SRSF6 Uncharacterized protein in Gallus gallus

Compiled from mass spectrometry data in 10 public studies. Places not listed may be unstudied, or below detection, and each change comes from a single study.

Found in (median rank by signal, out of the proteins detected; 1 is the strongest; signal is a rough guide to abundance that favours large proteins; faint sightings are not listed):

  DT40 cells: #320 of 5100 (2 studies, 280 to 350)
  brain: #390 of 6300 (1 study)
  bursa of Fabricius (Gallus gallus with Reticuloendotheliosis virus): #520 of 5600 (1 study)
  midbrain: #620 of 5800 (1 study)
  embryonic fibroblasts: #460 of 2300 (1 study)
  liver: #970 of 5300 (1 study)
  chondrogenic micromass culture: #2300 of 5900 (1 study)

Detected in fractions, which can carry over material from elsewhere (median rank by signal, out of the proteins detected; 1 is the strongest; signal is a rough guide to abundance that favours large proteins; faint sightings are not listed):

  DT40 cells, chromatin: #13 of 4200 (1 study)

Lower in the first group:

  day 15 vs day 1 of chondrogenic culture, in chondrogenic micromass cultures from chicken embryonic limb bud chondroprogenitor cells: 2.5x (n=3)
  day 6 vs day 1 of chondrogenic culture, in chondrogenic micromass cultures from chicken embryonic limb bud chondroprogenitor cells: 1.8x (n=3)

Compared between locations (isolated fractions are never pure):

  migrasomes (collagen) vs cell body, in Gallus gallus embryo cells: 3.2x lower (n=3)
  migrasomes (trypsin) vs cell body, in Gallus gallus embryo cells: 3.1x lower (n=2)

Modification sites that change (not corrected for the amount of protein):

  S322+S324 phosphorylation (A0A1D5P892): 4 h incubation at 37.8 °C vs diapause, in chicken embryos (blastoderm): 1.3x higher (n=3)